Title: Metabolites extracted from human K562 leukemia cells with a methanol, ammonium acetate and ascorbate buffer

K562 is a human chronic myeloid leukemia cell line that grows in suspension. In this study, one million cultured, untreated cells were quickly washed and extracted in cold 80% methanol containing ammonium acetate and sodium ascorbate, then analysed by hydrophilic interaction LC-MS. The work compared extraction conditions for preserving redox-sensitive metabolites, and the ascorbate in the buffer is added as an antioxidant to limit oxidation during extraction.

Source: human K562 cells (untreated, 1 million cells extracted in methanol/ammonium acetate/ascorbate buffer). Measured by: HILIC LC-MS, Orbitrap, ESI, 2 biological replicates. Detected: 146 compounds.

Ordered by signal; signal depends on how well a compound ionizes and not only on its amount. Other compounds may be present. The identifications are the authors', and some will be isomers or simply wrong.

Phosphocholine
Creatine
Glutathione
Carnitine
Citric acid
CAR 2:0
Phosphocreatine
Arginine
Proline
Betaine
Glutamine
Pantothenic acid
Choline
CAR 5:0
Taurine
Malic acid
Lactic acid
NAD+
S-Adenosylmethionine
CAR 3:0
1-Methylnicotinamide
CAR 4:0
Asparagine
Histidine
ADP
Glycerophosphocholine
GABA
Orotic acid
2-Aminobutyric acid
beta-Alanine
Alanine
3-Methyl-2-oxovaleric acid
2-Oxoglutaric acid
UDP-N-acetylglucosamine
Leucine
Adenine
Adenosine
Tyrosine
Phenylalanine
Palmitic acid
Isoleucine
cis-Aconitic acid
Hydroxyproline or 5-Aminolevulinic acid
Glutathione disulfide
UDP
Hypotaurine
Phosphoethanolamine
Citrulline
ATP
Creatinine
Fumaric acid
Carbamoylaspartic acid
Methionine
Glycine
Cystathionine
IMP
Glyceric acid
Lysine
UDP-hexose
Threonine
Tryptophan
UTP
Nicotinamide
Serine
2-Hydroxyglutaric acid — detected in 1 of 2
Phosphoenolpyruvic acid
Asymmetric dimethylarginine
Valine
3-Phosphoglyceric acid
Pyruvic acid
Pyridoxine
Glyceraldehyde 3-phosphate
NADP+
5'-Methylthioadenosine
Biotin
AMP
Ornithine
Carnosine
2-Aminoadipic acid
Argininosuccinic acid
GDP
Guanine
UMP
Glycerol 3-phosphate
GTP
Hypoxanthine
Inosine
Uric acid
3-Methyl-2-oxobutanoic acid
Pseudouridine
CTP
Acetyl-CoA
2-Oxobutyric acid
Fructose 1,6-bisphosphate
Allantoin
N-Formylmethionine
N-Acetylserine
GMP
Glucose 6-phosphate
Guanidoacetic acid
CDP
Guanosine
Acetoacetic acid
N-Acetylglutamic acid
dATP
Pipecolic acid
S-Adenosylhomocysteine
Sedoheptulose 7-phosphate
dTMP
dTTP
Uridine
Cytidine
Methionine sulfoxide — detected in 1 of 2
Cystine
Pyridoxal
Kynurenine
3-Hydroxybutyric acid
Acetylglycine
ADP-ribose
AICAR
Cytosine
CMP
Dimethylglycine
Deoxycytidine
2-Hydroxybutyric acid
FAD
Homocitrulline
N-Acetylcysteine
Phosphoserine
Uracil
Xanthine
dUMP
Glycineamide ribonucleotide
cAMP
Trimethyllysine or Ribose 1-phosphate
PRPP
2,3-Bisphosphoglyceric acid
N2-Acetyllysine
Thymidine
6-Phosphogluconic acid
Glutamic acid
Erythrose 4-phosphate
Cysteinylglycine
N-Acetylglutamine
NADPH — detected in 1 of 2
Folic acid — detected in 1 of 2

Phosphocholine, creatine, glutathione and carnitine lead the list, which is typical of proliferating cultured cells. Reduced glutathione gives about sixty-fold more signal than glutathione disulfide, and NADPH sits near the bottom of the detected metabolites. Glutamic acid also ranks unusually low for a cultured cell extract.